**Foxi3 (Forkhead box protein I3), Mus musculus [D3Z120]**

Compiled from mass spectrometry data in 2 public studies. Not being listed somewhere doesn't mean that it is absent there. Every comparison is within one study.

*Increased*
mouse embryonic stem cells (E14TG2a) differentiated towards epiblast-like cells | 48 h of epiblast-like cell induction vs untreated | quantified only in 48 h (n=4)

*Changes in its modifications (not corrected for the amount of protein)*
S258 phosphorylation (D3Z120): mouse embryonic stem cells (E14TG2a) differentiated towards epiblast-like cells | 72 h of epiblast-like cell induction vs untreated | quantified only in 72 h (n=4)
S266 phosphorylation (D3Z120): mouse embryonic stem cells (E14TG2a) differentiated towards epiblast-like cells | 72 h of epiblast-like cell induction vs untreated | quantified only in 72 h (n=4)
S268 phosphorylation (UID20481): mouse IB10 embryonic stem cells | 0.1 Gy X-rays vs unirradiated, 0.5 h after irradiation | 2x higher (n=6)